Title: RRM domain-containing protein (CHLRE_17g741850v5), Chlamydomonas reinhardtii

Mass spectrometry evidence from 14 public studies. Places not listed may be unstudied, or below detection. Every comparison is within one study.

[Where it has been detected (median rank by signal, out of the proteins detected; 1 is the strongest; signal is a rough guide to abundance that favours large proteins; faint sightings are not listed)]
cultured cells — rank 420 of 2600 (12 studies, middle half 330 to 460)

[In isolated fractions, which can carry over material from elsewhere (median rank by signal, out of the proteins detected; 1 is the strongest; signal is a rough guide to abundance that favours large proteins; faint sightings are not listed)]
cultured cells, membranes — rank 360 of 1800 (1 study)
cultured cells, thylakoids — rank 570 of 2200 (1 study)